DUF1329 domain-containing protein (PP_0766), Pseudomonas putida

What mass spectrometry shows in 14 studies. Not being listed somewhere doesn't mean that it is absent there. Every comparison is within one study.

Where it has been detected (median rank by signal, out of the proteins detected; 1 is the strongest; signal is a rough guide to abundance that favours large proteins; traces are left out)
• cultured cells; #150 of 2000 (14 studies, middle half 110 to 260)

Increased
• fleQ deletion vs parent strain — engineered Pseudomonas putida KT2440 strain 2162 cells — 1.8x (n=4)
• acetate vs glucose as carbon source — Pseudomonas putida KT2440 wild-type strain cultures — 2.8x (n=3)
• evolved strain LSM1 vs parental strain JE3692, both in high sugar mixture medium — cells of engineered Pseudomonas putida KT2440 strains — 2.2x (n=4)
• CRISPRi of PP_0812, PP_4189 vs control strain — Pseudomonas putida KT2440 isoprenol-producing CRISPRi strains — 1.8x (n=3)
• CRISPRi of PP_0813, PP_0814, PP_1769 vs control strain — Pseudomonas putida KT2440 isoprenol-producing CRISPRi strains — 2.6x (n=3)
• CRISPRi of PP_0813, PP_0814 vs control strain — Pseudomonas putida KT2440 isoprenol-producing CRISPRi strains — 2.5x (n=3)
• CRISPRi of PP_0813, PP_0815, PP_1317 vs control strain — Pseudomonas putida KT2440 isoprenol-producing CRISPRi strains — 3.1x (n=3)
• CRISPRi PP_0368+PP_0751+PP_0812+PP_0815 vs control strain — Pseudomonas putida KT2440 CRISPRi strains engineered for isoprenol production — 1.7x (n=3)
• CRISPRi PP_0368+PP_0812+PP_0813+PP_0815 vs control strain — Pseudomonas putida KT2440 CRISPRi strains engineered for isoprenol production — 1.9x (n=3)
• CRISPRi PP_0751+PP_0815+PP_4189 vs control strain — Pseudomonas putida KT2440 CRISPRi strains engineered for isoprenol production — 1.7x (n=3)
• CRISPRi PP_0812+PP_0813+PP_0814 vs control strain — Pseudomonas putida KT2440 CRISPRi strains engineered for isoprenol production — 1.8x (n=3); this study has 6 more such comparisons

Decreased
• L-malate added to D-alanine vs D-alanine alone — engineered Pseudomonas putida KT2440 strain grown in M9 minimal medium — 3.5x (n=3)
• isoprenol vs no isoprenol — Pseudomonas putida KT2440 strain HGL0500 cultured in M9 glucose medium — 1.8x (n=3)
• isoprenol vs no isoprenol — Pseudomonas putida KT2440 strain HGL0640 cultured in M9 glucose medium — 2x (n=3)
• 1 g/L isoprenol vs no isoprenol — Pseudomonas putida KT2440 carrying an empty vector — 3.3x (n=4)
• 48 h vs 8 h in deepwell plates — Pseudomonas putida KT2440 engineered strain 2595 — 3.5x (n=3)
• 50 uM PQQ vs DMSO, start-phase culture — Pseudomonas putida KT2440 cells — 2.8x (n=4)
• acetate-evolved clone vs parental strain, both grown in 100 mM acetate — genome-reduced Pseudomonas putida KT2440 SEM1.4 cells grown on acetate minimal medium — 15x (n=4)
• gacA E197K and fabB L77P double mutant vs parental strain, both grown in 100 mM acetate — genome-reduced Pseudomonas putida KT2440 SEM1.4 cells grown on acetate minimal medium — 7.3x (n=4)